Gallus gallus THOC5 THO complex subunit 5 homolog

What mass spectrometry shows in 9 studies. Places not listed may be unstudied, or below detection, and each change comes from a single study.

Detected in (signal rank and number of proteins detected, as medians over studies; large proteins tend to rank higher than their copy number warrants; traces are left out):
chondrogenic micromass culture | #1200 of 5900 (1 study)
DT40 cells | #1200 of 5100 (2 studies, 990 to 1500)
midbrain | #1500 of 5800 (1 study)
bursa of Fabricius (Gallus gallus with Reticuloendotheliosis virus) | #2100 of 5600 (1 study)
liver | #3000 of 5300 (1 study)
brain | #3900 of 6300 (1 study)

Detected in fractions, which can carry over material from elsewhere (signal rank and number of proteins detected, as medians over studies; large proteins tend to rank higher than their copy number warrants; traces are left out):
DT40 cells, chromatin | #780 of 4200 (1 study)

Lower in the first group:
chondrogenic micromass cultures from chicken embryonic limb bud chondroprogenitor cells; day 15 vs day 1 of chondrogenic culture: 1.6-fold (n=3)
chondrogenic micromass cultures from chicken embryonic limb bud chondroprogenitor cells; day 6 vs day 1 of chondrogenic culture: 2.1-fold (n=3)

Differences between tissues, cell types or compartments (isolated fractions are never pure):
Gallus gallus embryo cells; migrasomes (collagen) vs cell body: 2.6-fold lower (n=3)
Gallus gallus embryo cells; migrasomes (trypsin) vs cell body: 2.7-fold lower (n=2)

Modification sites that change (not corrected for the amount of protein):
S311+S313 phosphorylation (A0A1L1S0H5): chicken embryos (blastoderm); 4 h incubation at 37.8 °C vs diapause: 1.8-fold higher (n=3)